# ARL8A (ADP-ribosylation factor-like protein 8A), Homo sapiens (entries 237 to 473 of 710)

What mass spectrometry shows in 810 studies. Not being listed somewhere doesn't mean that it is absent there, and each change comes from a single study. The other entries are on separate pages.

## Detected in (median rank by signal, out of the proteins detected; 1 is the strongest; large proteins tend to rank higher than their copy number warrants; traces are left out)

- CD34+ hematopoietic stem/progenitor cells  rank 2200 of 7000 (1 study)
- colorectal cancer organoids  rank 2100 of 6200 (3 studies, 1400 to 3500)
- mitral valve  rank 1400 of 3000 (1 study)
- middle temporal gyrus  rank 1500 of 3200 (1 study)
- SU.86.86 cells  rank 2400 of 7900 (1 study)
- pancreatic ductal adenocarcinoma xenograft (Homo sapiens with Mus musculus)  rank 1400 of 2800 (1 study)
- HMy2.C1R cells  rank 2400 of 7700 (1 study)
- LPS141 cells  rank 2400 of 8200 (1 study)
- A549 cells (Homo sapiens with Influenza B virus)  rank 2000 of 5300 (1 study)
- MOLT-16 cells  rank 1600 of 3400 (1 study)
- naive B cells  rank 1600 of 3300 (2 studies, 800 to 2300)
- proximal colon  rank 1100 of 1600 (1 study)
- SW480 cells  rank 2300 of 6900 (5 studies, 1500 to 5400)
- high-grade glioma  rank 1600 of 3500 (2 studies, 1400 to 1800)
- mature monocyte-derived dendritic cells (Homo sapiens with human herpesvirus 1)  rank 1700 of 3800 (1 study)
- terminal ileum  rank 1100 of 1500 (1 study)
- medulloblastoma  rank 2400 of 7700 (2 studies, 2200 to 2600)
- foreskin fibroblasts  rank 1500 of 3000 (3 studies, 430 to 1800)
- keratinocytes  rank 1800 of 4100 (4 studies, 850 to 2500)
- thyroid  rank 1200 of 1900 (3 studies, 980 to 1300)
- N/TERT-1 keratinocytes  rank 2300 of 6900 (1 study)
- KCNR cells  rank 2600 of 8700 (1 study)
- CCRF-CEM cells  rank 1700 of 3600 (1 study)
- amnion  rank 1300 of 2100 (1 study)
- decidua  rank 1200 of 1900 (1 study)
- urinary bladder  rank 1900 of 4600 (1 study)
- induced pluripotent stem cells  rank 2400 of 7800 (11 studies, middle half 1500 to 3300)
- HFE145 cells  rank 1400 of 2400 (1 study)
- A431 cells  rank 2200 of 6200 (2 studies, 1600 to 2700)
- melanoma  rank 2200 of 6100 (2 studies, 1000 to 3300)
- jejunal enterocytes  rank 2200 of 6200 (1 study)
- colon cancer cells  rank 2200 of 6100 (1 study)
- T47D cells  rank 2200 of 5900 (3 studies, 500 to 2500)
- tumor-associated macrophages  rank 1900 of 4700 (2 studies, 1700 to 2100)
- myocardium  rank 2200 of 6000 (1 study)
- SUP-T1 cells  rank 1600 of 3100 (1 study)
- metastatic pancreatic ductal adenocarcinoma tumor  rank 2400 of 7000 (1 study)
- BxPC-3 cells  rank 1400 of 2400 (1 study)
- left atrium  rank 2100 of 5300 (1 study)
- LS174T cells  rank 1700 of 3500 (1 study)
- SK-MEL-239 cells  rank 2000 of 4700 (1 study)
- heart left ventricle  rank 2400 of 6800 (2 studies, 2200 to 2600)
- skeletal muscle fibers  rank 1500 of 2800 (2 studies, 1200 to 1900)
- Jurkat cells  rank 2300 of 6200 (9 studies, middle half 1500 to 2400)
- HFF-1 cells  rank 2100 of 5400 (3 studies, 740 to 3000)
- OE33 cells  rank 2200 of 5500 (1 study)
- B-ALL cells  rank 1200 of 1800 (1 study)
- left ventricle  rank 2100 of 5000 (3 studies, 2000 to 2400)
- HEK293 cells  rank 2400 of 6800 (31 studies, middle half 1400 to 3000)
- CuFi-5 cells  rank 1800 of 3700 (1 study)
- Mast97 cells  rank 2700 of 8700 (1 study)
- Hs 766T cells  rank 1500 of 2700 (1 study)
- U-87 MG cells  rank 2500 of 7400 (3 studies, 1300 to 5000)
- astrocytes (Homo sapiens with Human immunodeficiency virus 1 with Severe acute respiratory syndrome coronavirus 2)  rank 2200 of 5600 (1 study)
- kidney  rank 1700 of 3200 (5 studies, 780 to 2700)
- SK-MEL-147 cells  rank 2600 of 8000 (1 study)
- endothelial cells  rank 1900 of 4300 (1 study)
- HCT116 cells  rank 2200 of 5800 (21 studies, middle half 1400 to 3300)
- glioma stem cells  rank 2500 of 7000 (3 studies, 2100 to 3800)
- cerebral cortex  rank 2000 of 4700 (4 studies, 1200 to 2600)
- HPAF-II cells  rank 1500 of 2700 (1 study)
- CD8+ T cells  rank 1400 of 2100 (1 study)
- oral squamous cell carcinoma  rank 2000 of 4600 (1 study)
- right atrium  rank 2200 of 5300 (1 study)
- colon goblet cells  rank 2500 of 6800 (1 study)
- OCI-Ly1 cells  rank 2700 of 7900 (1 study)
- umbilical vein endothelial cells  rank 2300 of 5900 (2 studies, 2100 to 2500)
- regulatory T cells  rank 1700 of 3100 (1 study)
- 2-cell embryo  rank 2400 of 6100 (1 study)
- trophectoderm stem cells  rank 1700 of 3000 (1 study)
- astrocytes (Homo sapiens with Severe acute respiratory syndrome coronavirus 2)  rank 2300 of 5600 (1 study)
- umbilical cord blood  rank 1400 of 2200 (1 study)
- HSB-2 cells  rank 1800 of 3300 (1 study)
- CD8+ CAR-T cells  rank 2500 of 6400 (1 study)
- SW1463 cells  rank 2900 of 8600 (1 study)
- cardiac microtissue  rank 1800 of 3300 (1 study)
- SK-MEL-2 cells  rank 2800 of 8000 (1 study)
- OPM-2 cells  rank 2800 of 8100 (1 study)
- DLD-1 cells  rank 2100 of 4600 (5 studies, 1300 to 5500)
- pancreatic cancer cells  rank 2600 of 7000 (2 studies, 740 to 4500)
- Kasumi-1 cells  rank 2000 of 4200 (1 study)
- MKN45 cells  rank 1500 of 2400 (1 study)
- circulating osteoprogenitor cells  rank 1700 of 2900 (1 study)
- MDA-MB-468 cells  rank 2300 of 5400 (4 studies, 1900 to 4900)
- kidney cortex  rank 1800 of 3100 (1 study)
- jejunal mucosa  rank 2500 of 6400 (1 study)
- cultured breast cell line  rank 2700 of 6900 (1 study)
- thyroid gland  rank 2000 of 4000 (3 studies, 450 to 2500)
- K562 cells  rank 2700 of 6900 (15 studies, middle half 1600 to 3400)
- choroid plexus organoids  rank 2500 of 6300 (1 study)
- WM239A cells  rank 2700 of 7200 (1 study)
- P12-ICHIKAWA cells  rank 1900 of 3300 (1 study)
- 3D bone model  rank 1900 of 3300 (1 study)
- WPMY-1 cells  rank 1800 of 3100 (1 study)
- meningioma  rank 1500 of 2100 (1 study)
- Caki-1 cells  rank 1500 of 2200 (1 study)
- A2780 cells  rank 2800 of 7600 (2 studies, 2600 to 3000)
- SCC-25 cells  rank 1900 of 3300 (1 study)
- frontal lobe  rank 1800 of 3000 (1 study)
- TIG-3 cells  rank 2700 of 6700 (1 study)
- conventional CD4+ T cells  rank 1800 of 3000 (1 study)
- C-28/I2 cells  rank 2000 of 3800 (1 study)
- AC16 cells  rank 2600 of 6500 (2 studies, 1100 to 4200)
- dermal microvascular endothelial cells  rank 2700 of 6700 (2 studies, 1600 to 3800)
- ovarian tumor  rank 2800 of 7300 (3 studies, 1700 to 3000)
- HEK293T cells  rank 2600 of 6300 (20 studies, middle half 1900 to 3500)
- tear fluid  rank 1900 of 3200 (2 studies, 1800 to 2000)
- skin  rank 2000 of 3600 (6 studies, 740 to 2600)
- enteroids  rank 2600 of 6300 (1 study)
- MCF7-TR cells  rank 1900 of 3100 (1 study)
- MAST109 cells  rank 3100 of 8700 (1 study)
- GAMG cells  rank 2800 of 7000 (2 studies, 860 to 4800)
- glioblastoma stem cells  rank 1700 of 2500 (1 study)
- premotor cortex  rank 2000 of 3700 (1 study)
- testis  rank 2600 of 5700 (1 study)
- pancreatic neuroendocrine neoplasm  rank 2800 of 7000 (1 study)
- ALL-SIL cells  rank 1900 of 3300 (1 study)
- stem cell-derived cerebral organoids  rank 2500 of 5600 (1 study)
- germinal vesicle oocytes  rank 2600 of 6000 (1 study)
- JJN-3 cells  rank 3100 of 8400 (1 study)
- KYSE-270 cells  rank 3100 of 8300 (1 study)
- breast tumor  rank 2300 of 4400 (6 studies, 880 to 2600)
- placenta barrier model  rank 2900 of 7000 (1 study)
- cultured cancer cells  rank 3200 of 8300 (1 study)
- neuroepithelial stem cells  rank 2000 of 3200 (1 study)
- BJ-5ta cells  rank 2800 of 6400 (1 study)
- PEER cells  rank 2000 of 3400 (1 study)
- cervical squamous cell carcinoma cells  rank 2800 of 6300 (1 study)
- SU-DIPGXIII cells  rank 1800 of 2600 (1 study)
- transplanted colon organoids  rank 2400 of 4700 (1 study)
- neuroblastoma cells  rank 2200 of 3800 (1 study)
- SiHa cells (Homo sapiens with Human papillomavirus type 16)  rank 2200 of 3900 (1 study)
- KARPAS-45 cells  rank 2100 of 3400 (1 study)
- cartilage chondrocytes  rank 2000 of 3100 (1 study)
- nasal mucosa  rank 2200 of 4000 (1 study)
- skin fibroblasts  rank 2300 of 4100 (6 studies, 1600 to 3500)
- CD3+ T cells  rank 2000 of 3100 (1 study)
- retina  rank 2300 of 4100 (2 studies, 1200 to 3300)
- HSC-6 cells  rank 2000 of 3200 (1 study)
- HPB-ALL cells  rank 2000 of 3200 (1 study)
- NCI-H2030 cells  rank 3200 of 7900 (1 study)
- SUM159PT cells  rank 2700 of 5500 (3 studies, 2200 to 4100)
- coronary artery smooth muscle cells  rank 2200 of 3800 (1 study)
- midbrain organoids  rank 2400 of 4400 (2 studies, 950 to 3800)
- LP-1 cells  rank 3300 of 8100 (1 study)
- colon submucosa/wall  rank 2000 of 3000 (1 study)
- TEX cells  rank 3000 of 6800 (1 study)
- KM12SM cells  rank 3000 of 6700 (1 study)
- A549-hACE2 cells  rank 3000 of 6700 (1 study)
- ARPE-19 cells  rank 3000 of 6600 (2 studies, 2100 to 3800)
- HFF-1 cells (Homo sapiens with Human betaherpesvirus 5)  rank 2700 of 5100 (1 study)
- A549-hACE2 cells (Homo sapiens with Severe acute respiratory syndrome coronavirus 2)  rank 3100 of 6700 (1 study)
- liver spheroids  rank 2900 of 5900 (1 study)
- KM12 cells  rank 2800 of 5500 (2 studies, 2000 to 3600)
- intestinal epithelial cell monolayers  rank 2800 of 5500 (1 study)
- H441 cells  rank 3300 of 7700 (2 studies, 2600 to 4100)
- fibroblasts  rank 3300 of 7600 (1 study)
- B cells  rank 2500 of 4400 (2 studies, 870 to 4200)
- colorectal adenoma  rank 3000 of 6300 (2 studies, 2300 to 3700)
- HAP1 cells  rank 3200 of 7100 (5 studies, 2300 to 4400)
- spleen  rank 2200 of 3200 (1 study)
- THP-1 cells (Homo sapiens with Semliki Forest virus)  rank 2700 of 4900 (1 study)
- NCI-H1975 cells  rank 3500 of 7900 (1 study)
- embryoid bodies  rank 3300 of 7200 (1 study)
- placental villi (Homo sapiens with Zika virus)  rank 2200 of 3200 (1 study)
- CA1 region of hippocampus  rank 2800 of 5300 (1 study)
- Ewing sarcoma xenograft tumors (Homo sapiens with Mus musculus)  rank 2900 of 5600 (1 study)
- entorhinal cortex  rank 2700 of 4800 (1 study)
- cholangiocytes  rank 3400 of 7500 (1 study)
- mesenchymal stem cells  rank 2700 of 4800 (4 studies, 1100 to 3500)
- stratum corneum  rank 2400 of 3500 (1 study)
- lentoid bodies  rank 3700 of 8700 (1 study)
- placental villi  rank 2300 of 3200 (1 study)
- cardiac organoids  rank 2900 of 5200 (2 studies, 1800 to 3900)
- head and neck squamous cell carcinoma tumor  rank 3800 of 9200 (1 study)
- PC-3 cells  rank 3300 of 6900 (3 studies, 1000 to 4900)
- T-ALL cells  rank 3500 of 7500 (1 study)
- iPSC-derived neuronal cells  rank 3500 of 7600 (1 study)
- A375 cells  rank 3100 of 6200 (8 studies, middle half 1700 to 3900)
- bone marrow mesenchymal stem cells  rank 2700 of 4400 (2 studies, 780 to 4500)
- soleus muscle  rank 2400 of 3600 (1 study)
- hippocampus  rank 2600 of 4100 (4 studies, 1100 to 2700)
- pancreatic stroma  rank 3000 of 5300 (1 study)
- SKOV3-IP1 cells  rank 3200 of 6300 (1 study)
- MIA PaCa-2 cells  rank 3200 of 6100 (3 studies, 2200 to 3900)
- HFFF-TERT fibroblasts (Homo sapiens with human cytomegalovirus)  rank 3100 of 5800 (1 study)
- pancreatic duct-like organoids  rank 3000 of 5200 (2 studies, 2700 to 3300)
- HMC3 cells  rank 3700 of 8200 (1 study)
- HPAC cells  rank 2700 of 4300 (2 studies, 1300 to 4100)
- Huh7 cells (Homo sapiens with SARS coronavirus)  rank 3400 of 6500 (1 study)
- MRC-5 cells (Homo sapiens with Simian adenovirus Y25 with Severe acute respiratory syndrome coronavirus 2)  rank 3300 of 5900 (1 study)
- Calu-3 cells  rank 3700 of 7400 (2 studies, 2500 to 4900)
- SEM cells  rank 3900 of 8100 (1 study)
- neural stem cells  rank 4000 of 8400 (2 studies, 3800 to 4100)
- naive pluripotent stem cells  rank 2800 of 4300 (1 study)
- Flp-In 293 cells  rank 3800 of 7700 (1 study)
- RH36 cells  rank 2900 of 4300 (1 study)
- KM12L4a cells  rank 3300 of 5600 (1 study)
- urothelial cells  rank 3800 of 7500 (1 study)
- CD4+CCR6+ T cells  rank 3100 of 5000 (1 study)
- HEK293A cells  rank 2900 of 4400 (1 study)
- osteoblasts  rank 3800 of 7100 (1 study)
- MM.1S cells  rank 3700 of 6800 (5 studies, 1300 to 4800)
- MRC-5 cells  rank 3500 of 5900 (1 study)
- KMS-34 cells  rank 3100 of 4700 (1 study)
- dermal lymphatic endothelial cells  rank 3100 of 4600 (1 study)
- synovial fibroblasts  rank 3500 of 6000 (1 study)
- GP2d cells  rank 3700 of 6700 (1 study)
- Huh7 cells  rank 4100 of 8200 (3 studies, 1600 to 6800)
- RPMI-8226 cells  rank 3600 of 6200 (2 studies, 3200 to 4000)
- LM2 cells  rank 4000 of 7400 (1 study)
- iPSC-derived midbrain progenitor cells  rank 3800 of 6700 (1 study)
- urothelial cells (Homo sapiens with BK polyomavirus)  rank 4100 of 7500 (1 study)
- colon organoids  rank 4100 of 7500 (1 study)
- renal proximal tubular epithelial cells  rank 4100 of 7500 (1 study)
- A-498 cells  rank 4100 of 7400 (1 study)
- Mono-Mac-6 cells  rank 3700 of 6000 (1 study)
- renal proximal tubular epithelial cells (Homo sapiens with BK polyomavirus)  rank 4100 of 7500 (1 study)
- myotubes  rank 3300 of 4800 (1 study)
- bone marrow mesenchymal stromal cells  rank 3700 of 5800 (1 study)
- exocrine pancreas parenchyma  rank 3700 of 5900 (1 study)
- pericytes  rank 3900 of 6500 (1 study)
- A549 cells (Homo sapiens with Human adenovirus C serotype 5)  rank 3700 of 5600 (1 study)
- MM6 cells  rank 3800 of 5900 (1 study)
- AsPC-1 cells  rank 4000 of 6700 (1 study)
- JeKo-1 cells  rank 3700 of 5500 (1 study)
- iPSC-derived neural cells  rank 4500 of 8300 (1 study)
- Huh7 cells (Homo sapiens with MERS coronavirus)  rank 4200 of 6900 (1 study)
- LM3 cells  rank 3700 of 5300 (1 study)
- luminal progenitor cells  rank 3900 of 5800 (1 study)
- SIG-M5 cells  rank 3900 of 5800 (1 study)
- cancer cell lines  rank 4300 of 7300 (1 study)
- GSC456 glioblastoma stem cells  rank 4300 of 7000 (1 study)
- MEL202 R625G-DEG cells  rank 4500 of 7900 (1 study)
- Ramos cells  rank 4100 of 6600 (1 study)
- bone marrow plasma cells  rank 4000 of 5900 (1 study)
- mesangial cells  rank 4300 of 6800 (1 study)